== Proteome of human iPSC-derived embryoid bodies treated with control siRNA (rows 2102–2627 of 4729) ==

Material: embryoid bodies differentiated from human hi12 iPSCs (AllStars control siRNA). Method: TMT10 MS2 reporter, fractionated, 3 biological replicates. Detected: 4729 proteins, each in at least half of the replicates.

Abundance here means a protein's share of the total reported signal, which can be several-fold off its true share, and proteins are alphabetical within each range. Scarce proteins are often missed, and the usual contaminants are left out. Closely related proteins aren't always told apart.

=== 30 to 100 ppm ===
  AAAS, Aladin
  AAMDC, Mth938 domain-containing protein
  AASDHPPT, L-aminoadipate-semialdehyde dehydrogenase-phosphopantetheinyl transferase
  ACAP2, Arf-GAP with coiled-coil, ANK repeat and PH domain-containing protein 2
  ACP2, Lysosomal acid phosphatase
  ACSL4, Long-chain-fatty-acid--CoA ligase 4
  ACTR1B, Beta-centractin
  ADI1, Acireductone dioxygenase
  AGA, N(4)-(beta-N-acetylglucosaminyl)-L-asparaginase
  AGRN, Agrin
  AK3, GTP:AMP phosphotransferase AK3, mitochondrial
  AKAP8, A-kinase anchor protein 8
  ALDH16A1, Aldehyde dehydrogenase family 16 member A1
  ALDH1B1, Aldehyde dehydrogenase X, mitochondrial
  ALKBH6, Probable RNA/DNA demethylase ALKBH6
  AMPD2, AMP deaminase 2
  ANKMY2, Ankyrin repeat and MYND domain-containing protein 2
  ANKZF1, tRNA endonuclease ANKZF1
  AP1G2, AP-1 complex subunit gamma-like 2
  AP2S1, AP-2 complex subunit sigma
  APLP2, Amyloid beta precursor like protein 2
  AQP1, Aquaporin-1
  ARFGAP2, ADP-ribosylation factor GTPase-activating protein 2
  ARGLU1, Arginine and glutamate-rich protein 1
  ARHGAP35, Rho GTPase-activating protein 35
  ARIH1, E3 ubiquitin-protein ligase ARIH1
  ARL6IP5, PRA1 family protein 3
  ARL8A, ADP-ribosylation factor-like protein 8A
  ARMC1, Armadillo repeat-containing protein 1
  ARMCX3, Armadillo repeat-containing X-linked protein 3
  ARPC1B, Actin-related protein 2/3 complex subunit 1B
  ARPC3, Actin-related protein 2/3 complex subunit 3
  ARPP19, cAMP-regulated phosphoprotein 19
  ARRB1, Beta-arrestin-1
  AS3MT, Arsenite methyltransferase
  ASAH1, Acid ceramidase
  ASMTL, Probable bifunctional dTTP/UTP pyrophosphatase/methyltransferase protein
  ATL2, Atlastin-2
  ATM, Serine-protein kinase ATM
  ATP5F1E/ATP5F1EP2, ATP synthase F(1) complex subunit epsilon, mitochondrial
  ATP5ME, ATP synthase F(0) complex subunit e, mitochondrial
  ATP5MK, ATP synthase F(0) complex subunit k, mitochondrial
  ATP6V1G1, V-type proton ATPase subunit G 1
  ATP6V1H, V-type proton ATPase subunit H
  BAG6, Large proline-rich protein BAG6
  BAIAP2, BAR/IMD domain-containing adapter protein 2
  BAX, Apoptosis regulator BAX
  BCAS2, Pre-mRNA-splicing factor SPF27
  BCL10, B-cell lymphoma/leukemia 10
  BPTF, Nucleosome-remodeling factor subunit BPTF
  BRD3, Bromodomain-containing protein 3
  BTF3L4, Transcription factor BTF3 homolog 4
  BUD31, Protein BUD31 homolog
  CAAP1, Caspase activity and apoptosis inhibitor 1
  CASP6, Caspase-6
  CCDC12, Coiled-coil domain-containing protein 12
  CCDC134, Coiled-coil domain-containing protein 134
  CCDC80, Coiled-coil domain-containing protein 80
  CCS, Copper chaperone for superoxide dismutase
  CD276, CD276 antigen
  CD59, CD59 glycoprotein
  CDC23, Cell division cycle protein 23 homolog
  CDC42BPB, Serine/threonine-protein kinase MRCK beta
  CDC42EP4, Cdc42 effector protein 4
  CDK5, Cyclin-dependent kinase 5
  CFAP20, Cilia- and flagella-associated protein 20
  CFDP1, Craniofacial development protein 1
  CHAF1A, Chromatin assembly factor 1 subunit A
  CHAF1B, Chromatin assembly factor 1 subunit B
  CHD1L, Chromodomain-helicase-DNA-binding protein 1-like
  CHD7, Chromodomain-helicase-DNA-binding protein 7
  CHEK1, Serine/threonine-protein kinase Chk1
  CHMP1B, Charged multivesicular body protein 1b
  CKMT1A, Creatine kinase U-type, mitochondrial
  CLPP, ATP-dependent Clp protease proteolytic subunit, mitochondrial
  CLPTM1, Putative lipid scramblase CLPTM1
  CMBL, Carboxymethylenebutenolidase homolog
  CNPY3, Protein canopy homolog 3
  COA7, Cytochrome c oxidase assembly factor 7
  CORO2A, Coronin-2A
  COX5B, Cytochrome c oxidase subunit 5B, mitochondrial
  COX7A2L, Cytochrome c oxidase subunit 7A2-like, mitochondrial
  COX7C, Cytochrome c oxidase subunit 7C, mitochondrial
  CPOX, Oxygen-dependent coproporphyrinogen-III oxidase, mitochondrial
  CPPED1, Serine/threonine-protein phosphatase CPPED1
  CSTF1, Cleavage stimulation factor subunit 1
  CSTF2, Cleavage stimulation factor subunit 2
  CTBP1, C-terminal-binding protein 1
  CTDP1, RNA polymerase II subunit A C-terminal domain phosphatase
  CTTNBP2NL, CTTNBP2 N-terminal-like protein
  CWC15, Spliceosome-associated protein CWC15 homolog
  CWF19L1, CWF19-like protein 1
  CYB5B, Cytochrome b5 type B
  CYC1, Cytochrome c1, heme protein, mitochondrial
  CYCS, Cytochrome c
  CYP2S1, Cytochrome P450 2S1
  DAAM1, Disheveled-associated activator of morphogenesis 1
  DAD1, Dolichyl-diphosphooligosaccharide--protein glycosyltransferase subunit DAD1
  DAP3, Small ribosomal subunit protein mS29
  DAPK3, Death-associated protein kinase 3
  DARS2, Aspartate--tRNA ligase, mitochondrial
  DBR1, Lariat debranching enzyme
  DCAF7, DDB1- and CUL4-associated factor 7
  DCTD, Deoxycytidylate deaminase
  DCXR, L-xylulose reductase
  DDI2, Protein DDI1 homolog 2
  DDT/DDTL, D-dopachrome decarboxylase
  DDX3Y, ATP-dependent RNA helicase DDX3Y
  DHCR7, 7-dehydrocholesterol reductase
  DHFR, Dihydrofolate reductase
  DHX16, Pre-mRNA-splicing factor ATP-dependent RNA helicase DHX16
  DICER1, Endoribonuclease Dicer
  DIDO1, Death-inducer obliterator 1
  DNAJC11, DnaJ homolog subfamily C member 11
  DNAJC13, DnaJ homolog subfamily C member 13
  DNTTIP2, Deoxynucleotidyltransferase terminal-interacting protein 2
  DPH6, Diphthine--ammonia ligase
  DPPA4, Developmental pluripotency-associated protein 4
  DRAP1, Dr1-associated corepressor
  DRG2, Developmentally-regulated GTP-binding protein 2
  DTD1, D-aminoacyl-tRNA deacylase 1
  DYNLRB1/DYNLRB2, Dynein light chain roadblock-type 1
  ECD, Protein ecdysoneless homolog
  ECI1, Enoyl-CoA delta isomerase 1, mitochondrial
  EDC3, Enhancer of mRNA-decapping protein 3
  EFL1, Elongation factor-like GTPase 1
  EFNB2, Ephrin-B2
  EIF2B1, Translation initiation factor eIF2B subunit alpha
  ELMOD2, ELMO domain-containing protein 2
  ELOC, Elongin-C
  EMC3, ER membrane protein complex subunit 3
  EMC7, Endoplasmic reticulum membrane protein complex subunit 7
  EMC8, ER membrane protein complex subunit 8
  EMG1, Ribosomal RNA small subunit methyltransferase NEP1
  EPB41L3, Band 4.1-like protein 3
  EPHA7, Ephrin type-A receptor 7
  EPS15L1, Epidermal growth factor receptor substrate 15-like 1
  ERAP1, Endoplasmic reticulum aminopeptidase 1
  ERI1, 3'-5' exoribonuclease 1
  ESYT2, Extended synaptotagmin-2
  EXOC3, Exocyst complex component 3
  EXOSC4, Exosome complex component RRP41
  EXOSC5, Exosome complex component RRP46
  EXOSC9, Exosome complex component RRP45
  FABP3, Fatty acid-binding protein, heart
  FAF1, FAS-associated factor 1
  FAF2, FAS-associated factor 2
  FAM114A1, Protein NOXP20
  FARP1, FERM, ARHGEF and pleckstrin domain-containing protein 1
  FASTKD2, FAST kinase domain-containing protein 2, mitochondrial
  FBXO2, F-box only protein 2
  FDXR, NADPH:adrenodoxin oxidoreductase, mitochondrial
  FKBP15, FK506-binding protein 15
  FKBP2, Peptidyl-prolyl cis-trans isomerase FKBP2
  FKBP7, Peptidyl-prolyl cis-trans isomerase FKBP7
  FLRT3, Leucine-rich repeat transmembrane protein FLRT3
  FNBP4, Formin-binding protein 4
  FNTA, Protein farnesyltransferase/geranylgeranyltransferase type-1 subunit alpha
  FOCAD, Focadhesin
  FXR2, RNA-binding protein FXR2
  GABARAPL2, Gamma-aminobutyric acid receptor-associated protein-like 2
  GAK, Cyclin-G-associated kinase
  GCA, Grancalcin
  GCLM, Glutamate--cysteine ligase regulatory subunit
  GEMIN4, Gem-associated protein 4
  GET4, Golgi to ER traffic protein 4 homolog
  GMDS, GDP-mannose 4,6 dehydratase
  GNA11, Guanine nucleotide-binding protein subunit alpha-11
  GNAI3, Guanine nucleotide-binding protein G(i) subunit alpha-3
  GNE, Bifunctional UDP-N-acetylglucosamine 2-epimerase/N-acetylmannosamine kinase
  GOLGA3, Golgin subfamily A member 3
  GOLIM4, Golgi integral membrane protein 4
  GOSR1, Golgi SNAP receptor complex member 1
  GPC6, Glypican-6
  GSPT2, Eukaryotic peptide chain release factor GTP-binding subunit ERF3B
  GSTA2/GSTA1/GSTA3, Glutathione S-transferase A2
  GSTK1, Glutathione S-transferase kappa 1
  GSTT2B/GSTT2, Glutathione S-transferase theta-2B
  GTF2B, Transcription initiation factor IIB
  GYG1, Glycogenin-1
  H2AC14/H2AC12/H2AC6/…, Histone H2A type 1-J
  H2AC21, Histone H2A type 2-B
  HACD2, Very-long-chain (3R)-3-hydroxyacyl-CoA dehydratase 2
  HACL1, 2-hydroxyacyl-CoA lyase 1
  HAND1, Heart- and neural crest derivatives-expressed protein 1
  HDGFL2, Hepatoma-derived growth factor-related protein 2
  HDGFL3, Hepatoma-derived growth factor-related protein 3
  HEBP1, Heme-binding protein 1
  HEBP2, Heme-binding protein 2
  HECTD1, E3 ubiquitin-protein ligase HECTD1
  HIBADH, 3-hydroxyisobutyrate dehydrogenase, mitochondrial
  HINT2, Adenosine 5'-monophosphoramidase HINT2
  HMGCR, 3-hydroxy-3-methylglutaryl-coenzyme A reductase
  HMMR, Hyaluronan mediated motility receptor
  HMOX2, Heme oxygenase 2
  HOOK3, Protein Hook homolog 3
  HOXB6, Homeobox protein Hox-B6
  HPF1, Histone PARylation factor 1
  HSD17B7, 3-keto-steroid reductase/17-beta-hydroxysteroid dehydrogenase 7
  HSDL1, Inactive hydroxysteroid dehydrogenase-like protein 1
  HSPA14, Heat shock 70 kDa protein 14
  HSPBP1, Hsp70-binding protein 1
  IDH3A, Isocitrate dehydrogenase [NAD] subunit alpha, mitochondrial
  IFT27, Intraflagellar transport protein 27 homolog
  IGF2, Insulin-like growth factor 2
  INF2, Inverted formin-2
  IQGAP3, Ras GTPase-activating-like protein IQGAP3
  KALRN, Kalirin
  KAT7, Histone acetyltransferase KAT7
  KDR, Vascular endothelial growth factor receptor 2
  KIF22, Kinesin-like protein KIF22
  KIF3B, Kinesin-like protein KIF3B
  KIF5C, Kinesin heavy chain isoform 5C
  KLC2, Kinesin light chain 2
  KPNA4, Importin subunit alpha-3
  LAMA5, Laminin subunit alpha-5
  LANCL1, Glutathione S-transferase LANCL1
  LARP4, La-related protein 4
  LARP4B, La-related protein 4B
  LDAH, Lipid droplet-associated hydrolase
  LEMD2, LEM domain-containing protein 2
  LGALS3, Galectin-3
  LGMN, Legumain
  LLGL2, LLGL scribble cell polarity complex component 2
  LLPH, Protein LLP homolog
  LOXL2, Lysyl oxidase homolog 2
  LSG1, Large subunit GTPase 1 homolog
  LSM12, Protein LSM12
  LSM14B, LSM family member 14B
  LSM7, U6 snRNA-associated Sm-like protein LSm7
  LTV1, Protein LTV1 homolog
  LUC7L, Putative RNA-binding protein Luc7-like 1
  MALT1, Mucosa-associated lymphoid tissue lymphoma translocation protein 1
  MAN2A1, Alpha-mannosidase 2
  MAP1S, Microtubule-associated protein 1S
  MAP2K3, Dual specificity mitogen-activated protein kinase kinase 3
  MAP3K7, Mitogen-activated protein kinase kinase kinase 7
  MAP4K4, Mitogen-activated protein kinase kinase kinase kinase 4
  MAPK14, Mitogen-activated protein kinase 14
  MAVS, Mitochondrial antiviral-signaling protein
  MBOAT7, Membrane-bound acylglycerophosphatidylinositol O-acyltransferase MBOAT7
  MED20, Mediator of RNA polymerase II transcription subunit 20
  MFN2, Mitofusin-2
  MGST3, Glutathione S-transferase 3, mitochondrial
  MICAL1, [F-actin]-monooxygenase MICAL1
  MIPEP, Mitochondrial intermediate peptidase
  MLH1, DNA mismatch repair protein Mlh1
  MOB1A/MOB1B, MOB kinase activator 1A
  MON2, Protein MON2 homolog
  MRPL14, Large ribosomal subunit protein uL14m
  MRPL15, Large ribosomal subunit protein uL15m
  MRPL17, Large ribosomal subunit protein bL17m
  MRPL19, Large ribosomal subunit protein bL19m
  MRPL38, Large ribosomal subunit protein mL38
  MRPL43, Large ribosomal subunit protein mL43
  MRPL47, Large ribosomal subunit protein uL29m
  MRPL49, Large ribosomal subunit protein mL49
  MRPL53, Large ribosomal subunit protein mL53
  MRPL58, Large ribosomal subunit protein mL62
  MRPS27, Small ribosomal subunit protein mS27
  MRPS30, Large ribosomal subunit protein mL65
  MRPS31, Small ribosomal subunit protein mS31
  MTA3, Metastasis-associated protein MTA3
  MTCH2, Mitochondrial carrier homolog 2
  MTPAP, Poly(A) RNA polymerase, mitochondrial
  MTR, Methionine synthase
  MTX2, Metaxin-2
  MVD, Diphosphomevalonate decarboxylase
  MVK, Mevalonate kinase
  MYL6B, Myosin light chain 6B
  MYL9, Myosin regulatory light polypeptide 9
  NAA35, N-alpha-acetyltransferase 35, NatC auxiliary subunit
  NAGK, N-acetyl-D-glucosamine kinase
  NAV2, Neuron navigator 2
  NBAS, NBAS subunit of NRZ tethering complex
  NBN, Nibrin
  NCDN, Neurochondrin
  NCOA5, Nuclear receptor coactivator 5
  NDC1, Nucleoporin NDC1
  NDUFA10, NADH dehydrogenase [ubiquinone] 1 alpha subcomplex subunit 10, mitochondrial
  NDUFA5, NADH dehydrogenase [ubiquinone] 1 alpha subcomplex subunit 5
  NDUFB10, NADH dehydrogenase [ubiquinone] 1 beta subcomplex subunit 10
  NDUFB11, NADH dehydrogenase [ubiquinone] 1 beta subcomplex subunit 11, mitochondrial
  NDUFB5, NADH dehydrogenase [ubiquinone] 1 beta subcomplex subunit 5, mitochondrial
  NDUFB9, NADH dehydrogenase [ubiquinone] 1 beta subcomplex subunit 9
  NDUFS4, NADH dehydrogenase [ubiquinone] iron-sulfur protein 4, mitochondrial
  NDUFS5, NADH dehydrogenase [ubiquinone] iron-sulfur protein 5
  NDUFV2, NADH dehydrogenase [ubiquinone] flavoprotein 2, mitochondrial
  NECAP2, Adaptin ear-binding coat-associated protein 2
  NELFB, Negative elongation factor B
  NELFCD, Negative elongation factor C/D
  NHLRC2, NHL repeat-containing protein 2
  NID1, Nidogen-1
  NIF3L1, NIF3-like protein 1
  NIPBL, Nipped-B-like protein
  NOB1, RNA-binding protein NOB1
  NOC3L, Nucleolar complex protein 3 homolog
  NOL7, U3 small nucleolar RNA-associated protein NOL7
  NOL9, Polynucleotide 5'-hydroxyl-kinase NOL9
  NRBP1, Nuclear receptor-binding protein
  NSA2, Ribosome biogenesis protein NSA2 homolog
  NT5DC2, 5'-nucleotidase domain-containing protein 2
  NUDCD3, NudC domain-containing protein 3
  NUDT11/NUDT10, Diphosphoinositol polyphosphate phosphohydrolase 3-beta
  NUDT4/NUDT4B, Diphosphoinositol polyphosphate phosphohydrolase 2
  NUP43, Nucleoporin Nup43
  ORC2, Origin recognition complex subunit 2
  ORC4, Origin recognition complex subunit 4
  OTULIN, Ubiquitin thioesterase otulin
  OXA1L, Mitochondrial inner membrane protein OXA1L
  PAPOLA, Poly(A) polymerase alpha
  PARD6B, Partitioning defective 6 homolog beta
  PATL1, Protein PAT1 homolog 1
  PBDC1, Protein PBDC1
  PCBD1, Pterin-4-alpha-carbinolamine dehydratase
  PCCB, Propionyl-CoA carboxylase beta chain, mitochondrial
  PCID2, PCI domain-containing protein 2
  PCM1, Pericentriolar material 1 protein
  PCYT2, Ethanolamine-phosphate cytidylyltransferase
  PDGFRB, Platelet-derived growth factor receptor beta
  PELO, Protein pelota homolog
  PGAM5, Serine/threonine-protein phosphatase PGAM5, mitochondrial
  PHF3, PHD finger protein 3
  PIGS, GPI-anchor transamidase component PIGS
  PIGT, GPI-anchor transamidase component PIGT
  PIK3C3, Phosphatidylinositol 3-kinase catalytic subunit type 3
  PINX1, PIN2/TERF1-interacting telomerase inhibitor 1
  PIP4K2C, Phosphatidylinositol 5-phosphate 4-kinase type-2 gamma
  PLBD2, Putative phospholipase B-like 2
  PLEKHA5, Pleckstrin homology domain-containing family A member 5
  PLK1, Serine/threonine-protein kinase PLK1
  PLPBP, Pyridoxal phosphate homeostasis protein
  PLS1, Plastin-1
  PLXNB2, Plexin-B2
  PMVK, Phosphomevalonate kinase
  POFUT1, GDP-fucose protein O-fucosyltransferase 1
  POGLUT2, Protein O-glucosyltransferase 2
  POLA1, DNA polymerase alpha catalytic subunit
  POLB, DNA polymerase beta
  POLD3, DNA polymerase delta subunit 3
  POLDIP2, Polymerase delta-interacting protein 2
  POLR2C, DNA-directed RNA polymerase II subunit RPB3
  POLR2E, DNA-directed RNA polymerases I, II, and III subunit RPABC1
  PON2, Serum paraoxonase/arylesterase 2
  POP1, Ribonucleases P/MRP protein subunit POP1
  PPAN, Suppressor of SWI4 1 homolog
  PPCS, Phosphopantothenate--cysteine ligase
  PPFIA1, Liprin-alpha-1
  PPIL3, Peptidyl-prolyl cis-trans isomerase-like 3
  PPIP5K2, Inositol hexakisphosphate and diphosphoinositol-pentakisphosphate kinase 2
  PPM1A, Protein phosphatase 1A
  PPP1R10, Serine/threonine-protein phosphatase 1 regulatory subunit 10
  PPP1R2/PPP1R2B, Protein phosphatase inhibitor 2
  PPP2R1B, Serine/threonine-protein phosphatase 2A 65 kDa regulatory subunit A beta isoform
  PPP2R5E, Serine/threonine-protein phosphatase 2A 56 kDa regulatory subunit epsilon isoform
  PQBP1, Polyglutamine-binding protein 1
  PRCC, Proline-rich protein PRCC
  PRKAG1, 5'-AMP-activated protein kinase subunit gamma-1
  PRKCD, Protein kinase C delta type
  PRKCI, Protein kinase C iota type
  PRP4K, Serine/threonine-protein kinase PRP4 homolog
  PRPS2, Ribose-phosphate pyrophosphokinase 2
  PSPH, Phosphoserine phosphatase
  PSTPIP2, Proline-serine-threonine phosphatase-interacting protein 2
  PTMS, Parathymosin
  PTPA, Serine/threonine-protein phosphatase 2A activator
  PTPN13, Tyrosine-protein phosphatase non-receptor type 13
  PXN, Paxillin
  PYCARD, Apoptosis-associated speck-like protein containing a CARD
  PYM1, Partner of Y14 and mago
  QRICH1, Transcriptional regulator QRICH1
  RAB1B/RAB1C, Ras-related protein Rab-1B
  RAB31, Ras-related protein Rab-31
  RAB8A, Ras-related protein Rab-8A
  RAB9A, Ras-related protein Rab-9A
  RABL6, Rab-like protein 6
  RAF1, RAF proto-oncogene serine/threonine-protein kinase
  RALA, Ras-related protein Ral-A
  RALGAPA1, Ral GTPase-activating protein subunit alpha-1
  RAVER1, Ribonucleoprotein PTB-binding 1
  RBM3, RNA-binding protein 3
  RBM34, RNA-binding protein 34
  RCOR1, REST corepressor 1
  RELN, Reelin
  REPS1, RalBP1-associated Eps domain-containing protein 1
  RHOT2, Mitochondrial Rho GTPase 2
  RHPN2, Rhophilin-2
  RIC8A, Chaperone Ric-8A
  RMDN1, Regulator of microtubule dynamics protein 1
  RNF114, E3 ubiquitin-protein ligase RNF114
  RNF2, E3 ubiquitin-protein ligase RING2
  RNF214, RING finger protein 214
  RP2, Protein XRP2
  RPF2, Ribosome production factor 2 homolog
  RRP15, RRP15-like protein
  RRP7A, Ribosomal RNA-processing protein 7 homolog A
  RRP9, U3 small nucleolar RNA-interacting protein 2
  RTF2, Replication termination factor 2
  RTTN, Rotatin
  RUFY1, RUN and FYVE domain-containing protein 1
  RWDD1, RWD domain-containing protein 1
  SARS2, Serine--tRNA ligase, mitochondrial
  SCAF11, Protein SCAF11
  SCO1, Protein SCO1 homolog, mitochondrial
  SDCBP, Syntenin-1
  SDF2, Stromal cell-derived factor 2
  SEC11A, Signal peptidase complex catalytic subunit SEC11A
  SEC24A, Protein transport protein Sec24A
  SEH1L, Nucleoporin SEH1
  SEMA4C, Semaphorin-4C
  SEPTIN3, Neuronal-specific septin-3
  SEPTIN8, Septin-8
  SETD3, Actin-histidine N-methyltransferase
  SF3B4, Splicing factor 3B subunit 4
  SHTN1, Shootin-1
  SIRT1, NAD-dependent protein deacetylase sirtuin-1
  SKIC2, Superkiller complex protein 2
  SLAIN2, SLAIN motif-containing protein 2
  SLC16A3, Monocarboxylate transporter 4
  SLC25A4, ADP/ATP translocase 1
  SLC39A14, Metal cation symporter ZIP14
  SLC44A2, Choline transporter-like protein 2
  SLC4A7, Anion exchange protein
  SMAD5/SMAD1, Mothers against decapentaplegic homolog 5
  SMARCD2, SWI/SNF-related matrix-associated actin-dependent regulator of chromatin subfamily D member 2
  SNRNP27, U4/U6.U5 small nuclear ribonucleoprotein 27 kDa protein
  SNRPF, Small nuclear ribonucleoprotein F
  SNTB2, Beta-2-syntrophin
  SNX27, Sorting nexin-27
  SP1, Transcription factor Sp1
  SPAG7, Sperm-associated antigen 7
  SRBD1, S1 RNA-binding domain-containing protein 1
  SRGAP2/SRGAP2B/SRGAP2C, SLIT-ROBO Rho GTPase-activating protein 2
  SRPK2, SRSF protein kinase 2
  SRSF4, Serine/arginine-rich splicing factor 4
  SS18, Protein SSXT
  STOM, Stomatin
  STT3B, Dolichyl-diphosphooligosaccharide--protein glycosyltransferase subunit STT3B
  STUB1, E3 ubiquitin-protein ligase CHIP
  SUN1, SUN domain-containing protein 1
  SVIL, Supervillin
  SYNE2, Nesprin-2
  SYPL1, Synaptophysin-like protein 1
  TACC3, Transforming acidic coiled-coil-containing protein 3
  TARS2, Threonine--tRNA ligase, mitochondrial
  TAX1BP1, Tax1-binding protein 1
  TAX1BP3, Tax1-binding protein 3
  TBC1D13, TBC1 domain family member 13
  TBRG4, FAST kinase domain-containing protein 4
  TCAF1, TRPM8 channel-associated factor 1
  TDP1, Tyrosyl-DNA phosphodiesterase 1
  TFIP11, Tuftelin-interacting protein 11
  THOC7, THO complex subunit 7
  THUMPD3, tRNA (guanine(6)-N(2))-methyltransferase THUMP3
  THYN1, Thymocyte nuclear protein 1
  TIAL1, Nucleolysin TIAR
  TIGAR, Fructose-2,6-bisphosphatase TIGAR
  TIMELESS, Protein timeless homolog
  TIMM50, Mitochondrial import inner membrane translocase subunit TIM50
  TM9SF2, Transmembrane 9 superfamily member 2
  TMA7/TMA7B, Translation machinery-associated protein 7
  TMC1, Transmembrane channel-like protein 1
  TMED1, Transmembrane emp24 domain-containing protein 1
  TMED4, Transmembrane emp24 domain-containing protein 4
  TMEM109, Voltage-gated monoatomic cation channel TMEM109
  TMEM43, Transmembrane protein 43
  TMOD1, Tropomodulin-1
  TMSB10, Thymosin beta-10
  TNPO2, Transportin-2
  TOMM34, Mitochondrial import receptor subunit TOM34
  TPD52, Tumor protein D52
  TRA2A, Transformer-2 protein homolog alpha
  TRIM25, E3 ubiquitin/ISG15 ligase TRIM25
  TRIM33, E3 ubiquitin-protein ligase TRIM33
  TRIOBP, TRIO and F-actin-binding protein
  TRIP12, E3 ubiquitin-protein ligase TRIP12
  TRIP4, Activating signal cointegrator 1
  TRIP6, Thyroid receptor-interacting protein 6
  TRIR, Telomerase RNA component interacting RNase
  TRUB1, Pseudouridylate synthase TRUB1
  TTK, Dual specificity protein kinase TTK
  TUBB3, Tubulin beta-3 chain
  TXNDC9, Thioredoxin domain-containing protein 9
  TXNL4A, Thioredoxin-like protein 4A
  UBAP2, Ubiquitin-associated protein 2
  UBE2D1/UBE2D4, Ubiquitin-conjugating enzyme E2 D1
  UBE2E3/UBE2E2/UBE2E1, Ubiquitin-conjugating enzyme E2 E3
  UBE2Q1/UBE2Q2, Ubiquitin-conjugating enzyme E2 Q1
  UBE2S, Ubiquitin-conjugating enzyme E2 S
  UBE2V1, Ubiquitin-conjugating enzyme E2 variant 1
  UBE2Z, Ubiquitin-conjugating enzyme E2 Z
  UBE3A, Ubiquitin-protein ligase E3A
  UBL4A, Ubiquitin-like protein 4A
  UBXN7, UBX domain-containing protein 7
  UCHL5, Ubiquitin carboxyl-terminal hydrolase
  USP48, Ubiquitin carboxyl-terminal hydrolase 48
  USP8, Ubiquitin carboxyl-terminal hydrolase 8
  UTP18, U3 small nucleolar RNA-associated protein 18 homolog
  VAMP8, Vesicle-associated membrane protein 8
  VIL1, Villin-1
  VPS25, Vacuolar protein-sorting-associated protein 25
  VPS33A, Vacuolar protein sorting-associated protein 33A
  VPS33B, Vacuolar protein sorting-associated protein 33B
  VPS52, Vacuolar protein sorting-associated protein 52 homolog
  VRTN, Vertnin
  VWA5A, von Willebrand factor A domain-containing protein 5A
  WASL, Actin nucleation-promoting factor WASL
  WBP2, WW domain-binding protein 2
  WDR70, WD repeat-containing protein 70
  WDR75, WD repeat-containing protein 75
  WDR77, Methylosome protein WDR77
  WTAP, Pre-mRNA-splicing regulator WTAP
  XAB2, Pre-mRNA-splicing factor SYF1
  XPO4, Exportin-4
  YARS2, Tyrosine--tRNA ligase, mitochondrial
  YME1L1, ATP-dependent zinc metalloprotease YME1L1
  ZAP70, Tyrosine-protein kinase ZAP-70
  ZC2HC1A, Zinc finger C2HC domain-containing protein 1A
  ZC3H11A, Zinc finger CCCH domain-containing protein 11A
  ZC3H18, Zinc finger CCCH domain-containing protein 18
  ZC3H7B, Zinc finger CCCH domain-containing protein 7B
  ZC3HC1, Zinc finger C3HC-type protein 1
  ZNF462, Zinc finger protein 462
  ZNF622, Cytoplasmic 60S subunit biogenesis factor ZNF622
  ZNF687, Zinc finger protein 687
  ZPR1, Zinc finger protein ZPR1